Title: PP_0425 OsmC family protein in Pseudomonas putida

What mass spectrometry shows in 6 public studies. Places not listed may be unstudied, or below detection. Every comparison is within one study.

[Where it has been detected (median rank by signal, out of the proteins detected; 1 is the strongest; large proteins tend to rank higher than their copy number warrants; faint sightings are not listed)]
- cultured cells	#940 of 1800 (5 studies, 920 to 1100)

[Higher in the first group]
- cells of engineered Pseudomonas putida KT2440 strains | evolved strain LSM1 vs parental strain JE3692, both in high sugar mixture medium | 2.5-fold (n=4)
- genome-reduced Pseudomonas putida KT2440 SEM1.4 cells grown on acetate minimal medium | gacA E197K and fabB L77P double mutant vs parental strain, both grown in 100 mM acetate | 1.6-fold (n=4)

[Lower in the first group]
- Pseudomonas putida KT2440 wild-type strain cultures | acetate vs glucose as carbon source | 2.1-fold (n=3)
- Pseudomonas putida KT2440 engineered strain 2595 | 48 h vs 8 h in deepwell plates | 3.5-fold (n=3)